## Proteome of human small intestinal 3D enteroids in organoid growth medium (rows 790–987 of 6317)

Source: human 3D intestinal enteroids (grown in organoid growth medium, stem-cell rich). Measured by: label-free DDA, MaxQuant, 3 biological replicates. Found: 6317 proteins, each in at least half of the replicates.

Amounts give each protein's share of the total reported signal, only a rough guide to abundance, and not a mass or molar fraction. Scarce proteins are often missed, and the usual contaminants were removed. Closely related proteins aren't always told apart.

NSF Vesicle-fusing ATPase [P46459]	0.02%
PRKAR2A cAMP-dependent protein kinase type II-alpha regulatory subunit [P13861]	0.02%
SLC25A13 Electrogenic aspartate/glutamate antiporter SLC25A13, mitochondrial [Q9UJS0]	0.02%
HARS1 Histidine--tRNA ligase, cytoplasmic [P12081]	0.02%
MACF1 Microtubule actin crosslinking factor 1 [H3BPE1]	0.02%
MAOB Amine oxidase [flavin-containing] B [P27338]	0.02%
SH3BGRL3 SH3 domain-binding glutamic acid-rich-like protein 3 [Q9H299]	0.02%
EIF3B Eukaryotic translation initiation factor 3 subunit B [P55884]	0.02%
UBA6 Ubiquitin-like modifier-activating enzyme 6 [A0AVT1]	0.02%
TKFC Triokinase/FMN cyclase [Q3LXA3]	0.02%
CAPZA2 F-actin-capping protein subunit alpha-2 [P47755]	0.02%
CHCHD3 MICOS complex subunit MIC19 [Q9NX63]	0.02%
GALE UDP-glucose 4-epimerase [Q14376]	0.02%
GPD2 Glycerol-3-phosphate dehydrogenase, mitochondrial [P43304]	0.02%
UFL1 E3 UFM1-protein ligase 1 [O94874]	0.02%
LAD1 Ladinin-1 [O00515]	0.02%
MCU Calcium uniporter protein, mitochondrial [Q8NE86]	0.02%
TP53I3 Quinone oxidoreductase PIG3 [Q53FA7]	0.02%
SDHB Succinate dehydrogenase [ubiquinone] iron-sulfur subunit, mitochondrial [P21912]	0.02%
EMC1 ER membrane protein complex subunit 1 [Q8N766]	0.02%
SLC16A1 Monocarboxylate transporter 1 [P53985]	0.02%
PSMD7 26S proteasome non-ATPase regulatory subunit 7 [P51665]	0.02%
SCARB2 Lysosome membrane protein 2 [Q14108]	0.02%
DYNC1I2 Cytoplasmic dynein 1 intermediate chain 2 [Q13409]	0.02%
DHCR24 Delta(24)-sterol reductase [Q15392]	0.02%
CPT2 Carnitine O-palmitoyltransferase 2, mitochondrial [P23786]	0.02%
NAP1L1 Nucleosome assembly protein 1-like 1 [P55209]	0.02%
CPNE1 Copine-1 [Q99829]	0.02%
SUCLA2 Succinate--CoA ligase [ADP-forming] subunit beta, mitochondrial [Q9P2R7]	0.019%
RHOA Transforming protein RhoA [P61586]	0.019%
STRAP Serine-threonine kinase receptor-associated protein [Q9Y3F4]	0.019%
MPST 3-mercaptopyruvate sulfurtransferase [P25325]	0.019%
UBE2L3 Ubiquitin-conjugating enzyme E2 L3 [P68036]	0.019%
HMGB2 High mobility group protein B2 [P26583]	0.019%
PDHB Pyruvate dehydrogenase E1 component subunit beta, mitochondrial [P11177]	0.019%
PCYOX1 Prenylcysteine oxidase 1 [Q9UHG3]	0.019%
MCCC2 Methylcrotonoyl-CoA carboxylase beta chain, mitochondrial [Q9HCC0]	0.019%
NAP1L4 Nucleosome assembly protein 1-like 4 [Q99733]	0.019%
USP5 Ubiquitin carboxyl-terminal hydrolase 5 [P45974]	0.019%
PSMB4 Proteasome subunit beta type-4 [P28070]	0.019%
FKBP1A Peptidyl-prolyl cis-trans isomerase FKBP1A [P62942]	0.019%
PARP4 Protein mono-ADP-ribosyltransferase PARP4 [Q9UKK3]	0.019%
NDUFS2 NADH dehydrogenase [ubiquinone] iron-sulfur protein 2, mitochondrial [O75306]	0.019%
FUBP1 Far upstream element-binding protein 1 [Q96AE4]	0.019%
RPS21 Small ribosomal subunit protein eS21 [P63220]	0.019%
ABHD10 Palmitoyl-protein thioesterase ABHD10, mitochondrial [Q9NUJ1]	0.019%
MCM4 DNA replication licensing factor MCM4 [P33991]	0.019%
RDH11 Retinol dehydrogenase 11 [Q8TC12]	0.019%
CSDE1 Cold shock domain-containing protein E1 [O75534]	0.019%
RTN3 Reticulon-3 [O95197]	0.019%
COX5A Cytochrome c oxidase subunit 5A, mitochondrial [P20674]	0.019%
USP7 Ubiquitin carboxyl-terminal hydrolase 7 [Q93009]	0.019%
PDHA1 Pyruvate dehydrogenase E1 component subunit alpha, somatic form, mitochondrial [P08559]	0.019%
SEC23A Protein transport protein Sec23A [Q15436]	0.019%
SRSF7 Serine/arginine-rich splicing factor 7 [Q16629]	0.019%
CAMK2D Calcium/calmodulin-dependent protein kinase type II subunit delta [Q13557]	0.019%
SCRIB Protein scribble homolog [Q14160]	0.019%
EIF3M Eukaryotic translation initiation factor 3 subunit M [Q7L2H7]	0.019%
COL4A1 Collagen alpha-1(IV) chain [P02462]	0.019%
PUF60 Poly(U)-binding-splicing factor PUF60 [Q9UHX1]	0.019%
SCN9A Sodium channel protein type 9 subunit alpha [Q15858]	0.019%
GBE1 1,4-alpha-glucan-branching enzyme [Q04446]	0.019%
TUBA4A Tubulin alpha-4A chain [P68366]	0.019%
FAM120A Constitutive coactivator of PPAR-gamma-like protein 1 [Q9NZB2]	0.019%
MYO18A Unconventional myosin-XVIIIa [Q92614]	0.019%
GMPS GMP synthase [glutamine-hydrolyzing] [P49915]	0.019%
PDXK Pyridoxal kinase [O00764]	0.019%
TBRG4 FAST kinase domain-containing protein 4 [Q969Z0]	0.018%
DNAJA2 DnaJ homolog subfamily A member 2 [O60884]	0.018%
GSTK1 Glutathione S-transferase kappa 1 [Q9Y2Q3]	0.018%
VAT1 Synaptic vesicle membrane protein VAT-1 homolog [Q99536]	0.018%
TSN Translin [Q15631]	0.018%
IPO4 Importin-4 [Q8TEX9]	0.018%
SUCLG1 Succinate--CoA ligase [ADP/GDP-forming] subunit alpha, mitochondrial [P53597]	0.018%
CTSC Dipeptidyl peptidase 1 [P53634]	0.018%
SEC31A Protein transport protein Sec31A [O94979]	0.018%
ACSS2 Acetyl-coenzyme A synthetase, cytoplasmic [Q9NR19]	0.018%
TXNRD1 Thioredoxin reductase 1, cytoplasmic [Q16881]	0.018%
RPL34 Large ribosomal subunit protein eL34 [P49207]	0.018%
MCM3 DNA replication licensing factor MCM3 [P25205]	0.018%
AKR7A3 Aldo-keto reductase family 7 member A3 [O95154]	0.018%
PGRMC1 Membrane-associated progesterone receptor component 1 [O00264]	0.018%
DCTN2 Dynactin subunit 2 [Q13561]	0.018%
FBL rRNA 2'-O-methyltransferase fibrillarin [P22087]	0.018%
DNM1L Dynamin-1-like protein [O00429]	0.018%
ABHD11 sn-1-specific diacylglycerol lipase ABHD11 [Q8NFV4]	0.018%
AHCYL1 S-adenosylhomocysteine hydrolase-like protein 1 [O43865]	0.018%
GSTO1 Glutathione S-transferase omega-1 [P78417]	0.018%
DCTN1 Dynactin subunit 1 [Q14203]	0.018%
SRSF9 Serine/arginine-rich splicing factor 9 [Q13242]	0.018%
ETF1 Eukaryotic peptide chain release factor subunit 1 [P62495]	0.018%
MCM5 DNA replication licensing factor MCM5 [P33992]	0.018%
STK39 STE20/SPS1-related proline-alanine-rich protein kinase [Q9UEW8]	0.018%
MCM6 DNA replication licensing factor MCM6 [Q14566]	0.018%
FAU Ubiquitin-like FUBI-ribosomal protein eS30 fusion protein [P62861]	0.018%
SEPTIN11 Septin-11 [Q9NVA2]	0.018%
CRYZ Quinone oxidoreductase [Q08257]	0.018%
CYFIP1 Cytoplasmic FMR1-interacting protein 1 [Q7L576]	0.018%
GPX2 Glutathione peroxidase 2 [P18283]	0.018%
IDE Insulin-degrading enzyme [P14735]	0.018%
GLRX3 Glutaredoxin-3 [O76003]	0.018%
DDX5 Probable ATP-dependent RNA helicase DDX5 [P17844]	0.018%
EIF2S2 Eukaryotic translation initiation factor 2 subunit 2 [P20042]	0.018%
ACTR1A Alpha-centractin [P61163]	0.018%
SRSF2 Serine/arginine-rich splicing factor 2 [Q01130]	0.018%
H2AC20/H2AC18 Histone H2A type 2-C [Q16777]	0.018%
TRIM25 E3 ubiquitin/ISG15 ligase TRIM25 [Q14258]	0.018%
PYGL Glycogen phosphorylase, liver form [P06737]	0.017%
NUCB1 Nucleobindin-1 [Q02818]	0.017%
CAPRIN1 Caprin-1 [Q14444]	0.017%
BLVRB Flavin reductase (NADPH) [P30043]	0.017%
CNN3 Calponin-3 [Q15417]	0.017%
CBX3 Chromobox protein homolog 3 [Q13185]	0.017%
HNRNPUL1 Heterogeneous nuclear ribonucleoprotein U-like protein 1 [Q9BUJ2]	0.017%
NCKAP1 Nck-associated protein 1 [Q9Y2A7]	0.017%
ACY1 Aminoacylase-1 [Q03154]	0.017%
MBOAT7 Membrane-bound acylglycerophosphatidylinositol O-acyltransferase MBOAT7 [Q96N66]	0.017%
DDX6 Probable ATP-dependent RNA helicase DDX6 [P26196]	0.017%
TUBA1C Tubulin alpha-1C chain [Q9BQE3]	0.017%
EIF3F Eukaryotic translation initiation factor 3 subunit F [O00303]	0.017%
TRIM4 E3 ubiquitin-protein ligase TRIM4 [Q9C037]	0.017%
EBP 3-beta-hydroxysteroid-Delta(8),Delta(7)-isomerase [Q15125]	0.017%
RPL28 Large ribosomal subunit protein eL28 [P46779]	0.017%
HPRT1 Hypoxanthine-guanine phosphoribosyltransferase [P00492]	0.017%
ANXA7 Annexin A7 [P20073]	0.017%
GLS Glutaminase kidney isoform, mitochondrial [O94925]	0.017%
SLC12A2 Solute carrier family 12 member 2 [P55011]	0.017%
HMGCL Hydroxymethylglutaryl-CoA lyase, mitochondrial [P35914]	0.017%
PCNA Proliferating cell nuclear antigen [P12004]	0.017%
IPO9 Importin-9 [Q96P70]	0.017%
GRPEL1 GrpE protein homolog 1, mitochondrial [Q9HAV7]	0.017%
AP1G1 AP-1 complex subunit gamma-1 [O43747]	0.017%
CHMP4B Charged multivesicular body protein 4b [Q9H444]	0.017%
EIF5B Eukaryotic translation initiation factor 5B [O60841]	0.017%
RSL1D1 Ribosomal L1 domain-containing protein 1 [O76021]	0.017%
GSS Glutathione synthetase [P48637]	0.017%
USP14 Ubiquitin carboxyl-terminal hydrolase 14 [P54578]	0.017%
RTRAF RNA transcription, translation and transport factor protein [Q9Y224]	0.017%
PDXDC1 Pyridoxal-dependent decarboxylase domain-containing protein 1 [Q6P996]	0.017%
SELENBP1 Methanethiol oxidase [Q13228]	0.017%
SRSF10 Serine/arginine-rich splicing factor 10 [O75494]	0.017%
PGM2 Phosphopentomutase [Q96G03]	0.017%
DTX4 E3 ubiquitin-protein ligase DTX4 [Q9Y2E6]	0.017%
DLG1 Disks large homolog 1 [Q12959]	0.017%
FAF2 FAS-associated factor 2 [Q96CS3]	0.017%
USP9X Ubiquitin carboxyl-terminal hydrolase 9X [Q93008]	0.017%
OPA1 Dynamin-like GTPase OPA1, mitochondrial [O60313]	0.017%
TARDBP TAR DNA-binding protein 43 [Q13148]	0.017%
SF3A3 Splicing factor 3A subunit 3 [Q12874]	0.017%
FAM162A Protein FAM162A [Q96A26]	0.017%
CALB2 Calretinin [P22676]	0.016%
RANBP2 E3 SUMO-protein ligase RanBP2 [P49792]	0.016%
AGR3 Anterior gradient protein 3 [Q8TD06]	0.016%
SAR1A Small COPII coat GTPase SAR1A [Q9NR31]	0.016%
CA2 Carbonic anhydrase 2 [P00918]	0.016%
CORO1B Coronin-1B [Q9BR76]	0.016%
GNPAT Dihydroxyacetone phosphate acyltransferase [O15228]	0.016%
CLINT1 Clathrin interactor 1 [Q14677]	0.016%
PSMB7 Proteasome subunit beta type-7 [Q99436]	0.016%
RCC2 Protein RCC2 [Q9P258]	0.016%
PSMB3 Proteasome subunit beta type-3 [P49720]	0.016%
PICALM Phosphatidylinositol-binding clathrin assembly protein [Q13492]	0.016%
EIF3D Eukaryotic translation initiation factor 3 subunit D [O15371]	0.016%
EPG5 Ectopic P granules protein 5 homolog [Q9HCE0]	0.016%
UQCRB Cytochrome b-c1 complex subunit 7 [P14927]	0.016%
SOD2 Superoxide dismutase [Mn], mitochondrial [P04179]	0.016%
SMS Spermine synthase [P52788]	0.016%
DBI Acyl-CoA-binding protein [P07108]	0.016%
GSPT1 Eukaryotic peptide chain release factor GTP-binding subunit ERF3A [P15170]	0.016%
CD2AP CD2-associated protein [Q9Y5K6]	0.016%
ERLIN2 Erlin-2 [O94905]	0.016%
SSR1 Translocon-associated protein subunit alpha [P43307]	0.016%
RBBP4 Histone-binding protein RBBP4 [Q09028]	0.016%
SAFB Scaffold attachment factor B1 [Q15424]	0.016%
LAMA5 Laminin subunit alpha-5 [O15230]	0.016%
PLCB3 1-phosphatidylinositol 4,5-bisphosphate phosphodiesterase beta-3 [Q01970]	0.016%
SERPINB9 Serpin B9 [P50453]	0.016%
TPD52L2 Tumor protein D54 [O43399]	0.016%
CCDC47 PAT complex subunit CCDC47 [Q96A33]	0.016%
PYCARD Apoptosis-associated speck-like protein containing a CARD [Q9ULZ3]	0.016%
CPVL Probable serine carboxypeptidase CPVL [Q9H3G5]	0.016%
CLIC4 Chloride intracellular channel protein 4 [Q9Y696]	0.016%
LPCAT1 Lysophosphatidylcholine acyltransferase 1 [Q8NF37]	0.016%
SLC25A11 Mitochondrial 2-oxoglutarate/malate carrier protein [Q02978]	0.016%
AKR1B10 Aldo-keto reductase family 1 member B10 [O60218]	0.016%
DNAJB1 DnaJ homolog subfamily B member 1 [P25685]	0.016%
NANS N-acetylneuraminate-9-phosphate synthase [Q9NR45]	0.016%
MKI67 Proliferation marker protein Ki-67 [P46013]	0.016%
RALB Ras-related protein Ral-B [P11234]	0.016%
PRDX4 Peroxiredoxin-4 [Q13162]	0.016%
SLIRP SRA stem-loop-interacting RNA-binding protein, mitochondrial [Q9GZT3]	0.016%
TOP2A DNA topoisomerase 2-alpha [P11388]	0.016%
SHMT1 Serine hydroxymethyltransferase, cytosolic [P34896]	0.016%
SSR4 Translocon-associated protein subunit delta [P51571]	0.016%
SEC61A1 Protein transport protein Sec61 subunit alpha isoform 1 [P61619]	0.016%
PGLS 6-phosphogluconolactonase [O95336]	0.016%
PSMB5 Proteasome subunit beta type-5 [P28074]	0.016%
EIF5 Eukaryotic translation initiation factor 5 [P55010]	0.015%